Mus musculus Mapre1 Microtubule-associated protein RP/EB family member 1 (entries 1 to 238 of 477)

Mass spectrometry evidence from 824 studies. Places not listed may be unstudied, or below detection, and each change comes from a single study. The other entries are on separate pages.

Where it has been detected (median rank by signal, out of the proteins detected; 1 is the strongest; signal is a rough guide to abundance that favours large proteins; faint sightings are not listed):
- lung adenocarcinoma cells — no. 180 of 5500 (1 study)
- cardiac endothelial cells — no. 120 of 2100 (1 study)
- primary neurons — no. 210 of 5000 (2 studies, 170 to 240)
- pancreatic cancer organoids — no. 220 of 5100 (1 study)
- peripheral nerve — no. 190 of 2900 (1 study)
- activated splenocytes — no. 260 of 5000 (1 study)
- hippocampal neurons — no. 320 of 7300 (2 studies, 230 to 420)
- spinal cord stem cell cultures — no. 270 of 4900 (1 study)
- neocortex — no. 300 of 5100 (1 study)
- cortical cultures (Mus musculus with Human alphaherpesvirus 1) — no. 270 of 4100 (1 study)
- liver sinusoidal endothelial cells — no. 350 of 6500 (1 study)
- leukemia stem cells — no. 350 of 6100 (2 studies, 220 to 480)
- embryonic cerebral cortex — no. 350 of 6200 (2 studies, 230 to 470)
- cortical neurons — no. 310 of 4900 (9 studies, middle half 240 to 370)
- cortical neurons (Mus musculus with West Nile virus) — no. 320 of 4800 (1 study)
- small cell lung cancer cells — no. 340 of 5700 (1 study)
- calvarial osteoblasts — no. 330 of 4800 (1 study)
- tenocytes — no. 380 of 6200 (1 study)
- blood progenitor cells — no. 450 of 8300 (1 study)
- cultured microglia — no. 420 of 7000 (1 study)
- middle cerebral artery — no. 170 of 1100 (1 study)
- RAW264.7 cells (Mus musculus with Streptococcus suis) — no. 280 of 2800 (1 study)
- inhibitory forebrain neurons — no. 320 of 3800 (1 study)
- cortical cultures — no. 280 of 2700 (2 studies, 260 to 300)
- retinal progenitor cells — no. 380 of 4700 (1 study)
- GT1-7 cells — no. 330 of 3700 (1 study)
- CLU177 cells — no. 350 of 4100 (1 study)
- cortical projection neurons — no. 210 of 1400 (1 study)
- bone marrow inflammatory monocytes — no. 460 of 6700 (1 study)
- peritoneal macrophages — no. 470 of 6800 (1 study)
- neural progenitor cells — no. 280 of 2400 (3 studies, 240 to 620)
- BMA3.1A7 cells — no. 430 of 5500 (1 study)
- head — no. 440 of 5800 (1 study)
- Pfa1 cells — no. 380 of 4100 (1 study)
- bone marrow pro/pre-B cells — no. 380 of 4200 (1 study)
- iKras PDAC cells — no. 420 of 5100 (1 study)
- microglia — no. 450 of 5600 (10 studies, middle half 370 to 640)
- cortico-hippocampal neurons — no. 370 of 3800 (1 study)
- bEnd.3 cells — no. 450 of 5300 (2 studies, 380 to 520)
- bone marrow monocytes — no. 390 of 4100 (1 study)
- spinal cord neural stem cells — no. 450 of 5400 (1 study)
- pancreatic epithelial cells — no. 450 of 5400 (1 study)
- hippocampal graft (Homo sapiens with Mus musculus) — no. 550 of 7600 (1 study)
- mixed forebrain culture — no. 370 of 3300 (1 study)
- embryo head — no. 550 of 7400 (1 study)
- mini-oocytes — no. 500 of 6000 (1 study)
- cardiac outflow tract — no. 520 of 6200 (1 study)
- pre-B cells — no. 360 of 3000 (2 studies, 260 to 460)
- KPK cells — no. 400 of 3700 (1 study)
- RIL-175 cells — no. 290 of 1900 (1 study)
- kidney glomerulus — no. 620 of 8800 (1 study)
- posterior presomitic mesoderm — no. 580 of 7400 (1 study)
- CD8+ T cells — no. 550 of 6500 (15 studies, middle half 490 to 770)
- somites — no. 590 of 7500 (1 study)
- late 2-cell embryo — no. 500 of 5200 (2 studies, 380 to 610)
- thymus — no. 610 of 7800 (3 studies, 540 to 810)
- MPC3 cells — no. 350 of 2500 (1 study)
- anterior presomitic mesoderm — no. 600 of 7500 (1 study)
- neural stem cells — no. 410 of 3600 (4 studies, 220 to 640)
- astrocytes — no. 570 of 6800 (2 studies, 300 to 840)
- natural killer cells — no. 470 of 4600 (2 studies, 380 to 560)
- CT26 cells — no. 320 of 2100 (1 study)
- mast cells — no. 570 of 6600 (1 study)
- Pfa1 embryonic fibroblasts — no. 310 of 1900 (1 study)
- colon (Mus musculus with Citrobacter rodentium) — no. 480 of 4700 (1 study)
- spinal cord macrophages — no. 650 of 8400 (1 study)
- brainstem — no. 500 of 5000 (2 studies, 470 to 530)
- hematopoietic progenitor cells — no. 580 of 6600 (1 study)
- T cells — no. 510 of 5100 (4 studies, 290 to 1200)
- pluripotent stem cells — no. 600 of 7000 (1 study)
- peritoneal mast cells — no. 500 of 4700 (1 study)
- CD4+ T cells — no. 560 of 6100 (9 studies, middle half 420 to 650)
- testis — no. 500 of 4800 (10 studies, middle half 480 to 540)
- pericytes — no. 510 of 5000 (1 study)
- spleen — no. 570 of 6100 (13 studies, middle half 470 to 760)
- peritoneal exudate cells — no. 510 of 4700 (1 study)
- E0771 cells — no. 570 of 6000 (1 study)
- neuroblastoma tumor — no. 670 of 8200 (2 studies, 540 to 800)
- kidney medullary cells — no. 480 of 4200 (1 study)
- splenic red pulp macrophages — no. 600 of 6400 (1 study)
- granulosa cells — no. 420 of 3200 (1 study)
- T-cell blasts — no. 480 of 4100 (1 study)
- cytotoxic T cells — no. 610 of 6600 (5 studies, 410 to 700)
- spleen T cells — no. 440 of 3300 (1 study)
- Hoxb8 progenitor cells — no. 520 of 4800 (1 study)
- spleen B cells — no. 590 of 5900 (2 studies, 530 to 640)
- hepatoma cells — no. 710 of 8600 (1 study)
- immortalized bone marrow-derived macrophages — no. 510 of 4400 (5 studies, 310 to 980)
- spermatocytes — no. 640 of 7000 (1 study)
- CGR8 cells — no. 600 of 6000 (1 study)
- Hepa 1-6 cells — no. 600 of 6100 (2 studies, 520 to 690)
- pancreatic ductal adenocarcinoma xenograft (Homo sapiens with Mus musculus) — no. 410 of 2800 (1 study)
- embryonic fibroblasts — no. 540 of 4800 (26 studies, middle half 450 to 690)
- liver endothelial cells — no. 500 of 4100 (1 study)
- preCFU-E bone marrow progenitors — no. 530 of 4400 (1 study)
- B16-F10 cells — no. 680 of 7400 (1 study)
- marginal zone B cells — no. 560 of 4900 (1 study)
- splenic marginal zone B cells — no. 560 of 4900 (1 study)
- MutuDC cells — no. 640 of 6400 (1 study)
- activated B cells — no. 710 of 7800 (2 studies, 520 to 890)
- reticulocytes — no. 360 of 2000 (1 study)
- γδT17 cells — no. 630 of 6100 (1 study)
- forearm bone — no. 650 of 6400 (1 study)
- small mesenteric artery — no. 270 of 1100 (1 study)
- oocytes and preimplantation embryos — no. 420 of 2600 (1 study)
- IMG microglial cells — no. 730 of 7700 (2 studies, 620 to 850)
- naive CD4+ T cells — no. 460 of 3100 (3 studies, 420 to 2200)
- BV-2 cells — no. 650 of 6000 (5 studies, 190 to 890)
- J774A.1 cells — no. 650 of 5900 (1 study)
- lung tumor — no. 600 of 5000 (2 studies, 560 to 640)
- NIH-3T3 cells — no. 560 of 4300 (9 studies, middle half 460 to 740)
- alveolar type 2 cells — no. 520 of 3700 (1 study)
- Hoxb8-derived macrophages — no. 620 of 5100 (2 studies, 480 to 750)
- late 1-cell embryo — no. 620 of 5200 (2 studies, 520 to 730)
- Th17 cells — no. 580 of 4600 (2 studies, 540 to 620)
- induced regulatory T cells — no. 530 of 3800 (1 study)
- LM3 cells — no. 660 of 5800 (1 study)
- paw skin — no. 720 of 6900 (2 studies, 520 to 930)
- preMegE bone marrow progenitors — no. 560 of 4200 (1 study)
- osteoclasts — no. 510 of 3400 (1 study)
- fibroblasts — no. 700 of 6400 (2 studies, 630 to 780)
- cortical GFP-negative cells — no. 560 of 3900 (2 studies, 520 to 590)
- Hoxb8-derived neutrophils — no. 560 of 3900 (1 study)
- macrophages — no. 660 of 5500 (2 studies, 470 to 850)
- stomach — no. 790 of 7700 (3 studies, 620 to 1400)
- blood basophils — no. 550 of 3700 (1 study)
- back skin — no. 540 of 3600 (1 study)
- NCU10K cells — no. 540 of 3600 (1 study)
- blastocyst — no. 590 of 4200 (5 studies, 490 to 740)
- embryonic stem cells — no. 650 of 4900 (26 studies, middle half 540 to 830)
- cultured hippocampal neurons — no. 620 of 4400 (1 study)
- sciatic nerve — no. 690 of 5500 (6 studies, 360 to 1400)
- bone marrow-derived macrophages — no. 620 of 4300 (12 studies, middle half 540 to 790)
- AML cells — no. 710 of 5600 (1 study)
- pelvis — no. 750 of 6100 (1 study)
- monocytic MDSCs — no. 420 of 1900 (1 study)
- forebrain — no. 660 of 4700 (2 studies, 650 to 670)
- Ba/F3 cells — no. 680 of 4900 (3 studies, 520 to 1200)
- lung — no. 690 of 5000 (22 studies, middle half 620 to 910)
- bone marrow neutrophils — no. 620 of 4000 (3 studies, 410 to 1200)
- alveolar macrophages — no. 620 of 4000 (1 study)
- MII oocytes — no. 700 of 5200 (3 studies, 570 to 780)
- Neuro-2a cells — no. 720 of 5200 (4 studies, 540 to 1000)
- KP-1 cells — no. 600 of 3600 (1 study)
- naive CD8+ T cells — no. 690 of 4700 (2 studies, 490 to 880)
- splenic CD4+ T cells — no. 410 of 1700 (1 study)
- large intestine — no. 860 of 7300 (1 study)
- glomerular endothelial cells — no. 640 of 4000 (1 study)
- round spermatids — no. 800 of 6100 (2 studies, 780 to 810)
- lens — no. 560 of 3100 (2 studies, 540 to 590)
- muscle satellite cells — no. 530 of 2700 (1 study)
- lung fibroblasts — no. 860 of 7100 (1 study)
- embryo — no. 750 of 5400 (2 studies, 620 to 880)
- MEF cells — no. 740 of 5100 (1 study)
- activated T cells — no. 500 of 2300 (1 study)
- skin — no. 540 of 2600 (4 studies, 430 to 870)
- olfactory bulb — no. 640 of 3600 (3 studies, 560 to 970)
- ML-1 cells — no. 890 of 7000 (1 study)
- ovary — no. 890 of 6900 (2 studies, 390 to 1400)
- kidney abscess (Mus musculus with Staphylococcus aureus) — no. 490 of 2100 (1 study)
- lymph node T cells — no. 900 of 7000 (1 study)
- AML12 cells — no. 690 of 4100 (3 studies, 590 to 810)
- tail tendon — no. 520 of 2300 (1 study)
- visceral adipose tissue — no. 870 of 6300 (2 studies, 780 to 960)
- gonadal white adipocytes — no. 970 of 7600 (1 study)
- B16 cells — no. 840 of 5600 (1 study)
- 3T3-L1 adipocytes — no. 620 of 3000 (1 study)
- 2-cell embryo — no. 490 of 1800 (2 studies, 480 to 500)
- muscle stem cells — no. 870 of 5900 (2 studies, 670 to 1100)
- dorsal root ganglion — no. 1000 of 7900 (3 studies, 880 to 1800)
- skin fibroblasts — no. 840 of 5400 (1 study)
- abscess interface (Mus musculus with Staphylococcus aureus) — no. 540 of 2200 (1 study)
- epididymal white adipose tissue — no. 800 of 4800 (5 studies, 730 to 1400)
- tendon — no. 700 of 3600 (1 study)
- right atrium — no. 860 of 5500 (2 studies, 770 to 950)
- intestine — no. 910 of 6000 (4 studies, 770 to 1700)
- EpH4 cells — no. 500 of 1800 (1 study)
- preosteoclasts — no. 870 of 5600 (1 study)
- calvaria — no. 790 of 4600 (1 study)
- RAW264.7 cells — no. 820 of 4900 (5 studies, 540 to 1300)
- forepaw — no. 690 of 3500 (1 study)
- femur — no. 720 of 3700 (2 studies, 660 to 780)
- distal colon — no. 920 of 6000 (1 study)
- aortic arch — no. 520 of 1900 (2 studies, 520 to 530)
- bone marrow-derived macrophages (Mus musculus with Mycobacterium avium) — no. 550 of 2100 (1 study)
- gastruloids — no. 850 of 5000 (1 study)
- ileum — no. 750 of 3800 (2 studies, 580 to 910)
- gonadal adipose tissue — no. 980 of 6400 (1 study)
- spermatogonia — no. 940 of 5900 (2 studies, 720 to 1200)
- striatum — no. 840 of 4700 (11 studies, middle half 770 to 1100)
- C2C12 myoblasts — no. 510 of 1700 (1 study)
- bone marrow — no. 640 of 2600 (5 studies, 460 to 1000)
- immortalized macrophages — no. 730 of 3400 (2 studies, 550 to 920)
- glomeruli — no. 1200 of 9700 (1 study)
- left atrium — no. 920 of 5300 (2 studies, 910 to 920)
- cecum — no. 820 of 4200 (1 study)
- proximal colon — no. 980 of 5900 (1 study)
- 4-cell embryo — no. 530 of 1700 (4 studies, 460 to 630)
- morula — no. 640 of 2400 (4 studies, 360 to 770)
- subcutaneous adipose tissue — no. 1000 of 6200 (2 studies, 940 to 1100)
- LLC cells — no. 960 of 5500 (1 study)
- aorta — no. 690 of 2800 (6 studies, 420 to 1500)
- C2C12 myotubes — no. 790 of 3700 (4 studies, 310 to 1700)
- circle of Willis — no. 830 of 4000 (1 study)
- cecal submucosal edema — no. 600 of 2100 (1 study)
- reprogrammed hepatocytes — no. 820 of 3800 (1 study)
- pancreatic islets — no. 1000 of 5700 (6 studies, 540 to 1500)
- pancreatic cancer cells — no. 1100 of 7100 (1 study)
- primary myoblasts — no. 950 of 5000 (2 studies, 780 to 1100)
- bone marrow-derived dendritic cells — no. 720 of 2900 (2 studies, 490 to 940)
- lens fiber cells — no. 640 of 2300 (1 study)
- fetal liver HSPCs — no. 820 of 3800 (1 study)
- colon crypt stem cells — no. 540 of 1600 (1 study)
- 8-cell embryo — no. 590 of 1900 (4 studies, 570 to 730)
- cancer-associated fibroblasts — no. 1000 of 5500 (1 study)
- small intestine — no. 1100 of 6000 (2 studies)
- frontal cortex — no. 900 of 4200 (3 studies, 630 to 1100)
- heart left ventricle — no. 940 of 4600 (4 studies, 740 to 2100)
- brain endothelial cells — no. 920 of 4300 (5 studies, 580 to 1000)
- 1-cell embryo — no. 630 of 2000 (2 studies, 620 to 640)
- C2C12 cells — no. 1100 of 6100 (2 studies, 700 to 1500)
- neural retina — no. 1100 of 6200 (2 studies, 880 to 1400)
- muscle-tendon junction — no. 840 of 3400 (1 study)
- colon — no. 840 of 3300 (12 studies, middle half 690 to 940)
- B cells — no. 1100 of 6000 (3 studies, 620 to 1400)
- Paneth cells — no. 990 of 4600 (1 study)
- intestinal organoids — no. 990 of 4600 (3 studies, 920 to 1000)
- Hoxb8-FL cells — no. 750 of 2600 (1 study)
- spinal cord — no. 840 of 3300 (5 studies, 450 to 880)
- subcutaneous white adipose tissue — no. 1100 of 6100 (3 studies, 1000 to 1300)
- liver-recruited macrophages — no. 1000 of 4600 (1 study)
- bone marrow stromal cells — no. 420 of 800 (1 study)
- Paneth cells (Mus musculus with Salmonella enterica) — no. 1000 of 4600 (1 study)
- glomerulus — no. 980 of 4200 (5 studies, 280 to 1500)
- jejunum — no. 1100 of 5400 (3 studies, 870 to 1300)
- mIMCD-3 cells — no. 1100 of 5100 (2 studies, 580 to 1600)
- colon enterocytes — no. 590 of 1500 (1 study)
- colon absorptive progenitor cells — no. 620 of 1600 (1 study)